Title: FTN_1018, Aldolase/adducin class II family protein in Francisella tularensis

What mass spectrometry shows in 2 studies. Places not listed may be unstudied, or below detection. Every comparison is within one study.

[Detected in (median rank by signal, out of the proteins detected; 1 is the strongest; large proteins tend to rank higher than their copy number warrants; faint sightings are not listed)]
- cultured cells  no. 480 of 1300 (1 study)

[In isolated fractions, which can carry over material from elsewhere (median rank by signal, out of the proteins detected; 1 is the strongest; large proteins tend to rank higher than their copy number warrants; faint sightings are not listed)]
- cultured cells, membranes  no. 250 of 1100 (1 study)

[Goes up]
- lpxD1 null mutant vs wild type, both at 25 °C, in membrane-enriched fraction of Francisella tularensis subsp. novicida U112 cultures: 2× (n=3)

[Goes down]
- lpxD1 null mutant vs wild type, both at 21 °C, in membrane-enriched fraction of Francisella tularensis subsp. novicida U112 cultures: 1.9× (n=3)